# Rattus norvegicus Thoc6 – THO complex subunit 6 homolog

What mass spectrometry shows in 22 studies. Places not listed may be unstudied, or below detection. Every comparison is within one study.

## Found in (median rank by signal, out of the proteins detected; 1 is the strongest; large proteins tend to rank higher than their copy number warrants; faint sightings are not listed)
• skeletal muscle — rank 510 of 1700 (1 study)
• atrial cardiomyocytes — rank 1200 of 4400 (1 study)
• thymus — rank 1300 of 3800 (1 study)
• primitive heart tube — rank 1900 of 7100 (1 study)
• heart primordium — rank 2000 of 7200 (1 study)
• lung — rank 2100 of 7600 (2 studies, 860 to 3400)
• spleen — rank 1600 of 2600 (1 study)
• ovary — rank 1600 of 2400 (1 study)
• INS-1E cells — rank 3400 of 10000 (1 study)
• kidney — rank 2900 of 7300 (3 studies, 1800 to 4400)
• INS-1 cells — rank 2400 of 4600 (1 study)
• INS-1 832/13 cells — rank 2000 of 3200 (1 study)
• astrocytes — rank 2200 of 3700 (1 study)
• bone marrow mesenchymal stromal cells — rank 3300 of 7300 (1 study)
• testis — rank 2500 of 4200 (2 studies, 1900 to 3200)
• prostate — rank 2700 of 3900 (1 study)
• spermatids — rank 2800 of 4200 (1 study)
• R28 cells — rank 2900 of 4200 (1 study)
• spermatocytes — rank 3000 of 4300 (1 study)
• kidney tubules — rank 3600 of 5900 (1 study)
• NR8383 cells — rank 3600 of 6000 (1 study)
• glomerulus — rank 4000 of 6200 (1 study)
• left ventricle — rank 3700 of 5400 (1 study)
• heart — rank 4500 of 6700 (1 study)
• neurointermediate lobe of pituitary — rank 4600 of 7000 (1 study)

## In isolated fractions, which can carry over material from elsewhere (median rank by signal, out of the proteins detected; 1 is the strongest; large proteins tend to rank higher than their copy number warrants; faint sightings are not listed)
• INS-1E cells, membranes — rank 1500 of 9300 (1 study)

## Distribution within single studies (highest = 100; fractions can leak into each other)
• skeletal muscle 100, brain 14, spleen 7, kidney 6, down to lung 4
• fractions of INS-1E cells: membranes 100, nucleus 42, whole 34, cytoplasm 9

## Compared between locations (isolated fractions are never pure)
• Rattus norvegicus INS-1E cells | cytoplasm vs total lysate | 4.8x lower (n=3)
• Rattus norvegicus INS-1E cells | membrane fraction vs total lysate | 2.4x higher (n=3)
• Rattus norvegicus | liver vs brain | 3x lower (n=8, technical repeats)
• Rattus norvegicus | skeletal muscle vs heart | 6.8x higher (n=8, technical repeats)